== Formate dehydrogenase, mitochondrial (LOC100797606) in Glycine max [I1N5S0] ==

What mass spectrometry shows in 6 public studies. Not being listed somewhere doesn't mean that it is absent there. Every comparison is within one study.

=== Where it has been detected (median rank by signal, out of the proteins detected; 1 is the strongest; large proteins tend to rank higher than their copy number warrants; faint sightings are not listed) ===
- alternative protein food  rank 36 of 4300 (1 study)
- seed  rank 33 of 3500 (1 study)
- tofu  rank 29 of 1300 (1 study)
- miso (microbial community with Glycine max)  rank 36 of 1200 (1 study)
- tempeh (microbial community with Glycine max)  rank 65 of 1100 (1 study)
- root  rank 200 of 5500 (1 study)
- radicle  rank 170 of 3100 (1 study)
- leaf  rank 600 of 1900 (1 study)